EXOSC9 (Exosome complex component RRP45) in Sus scrofa

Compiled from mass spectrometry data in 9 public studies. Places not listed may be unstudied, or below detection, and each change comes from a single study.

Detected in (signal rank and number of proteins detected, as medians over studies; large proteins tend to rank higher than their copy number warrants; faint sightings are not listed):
  pancreatic ductal organoids [#2600 of 8300 (1 study)]
  peripheral blood mononuclear cells [#1600 of 2800 (1 study)]
  pancreas [#2700 of 6500 (2 studies, 2300 to 3100)]
  granulosa cells [#2300 of 4300 (1 study)]
  endometrium [#3100 of 5100 (1 study)]
  liver [#3500 of 5600 (1 study)]
  longissimus dorsi muscle [#3400 of 5100 (1 study)]
  lung [#4100 of 6100 (1 study)]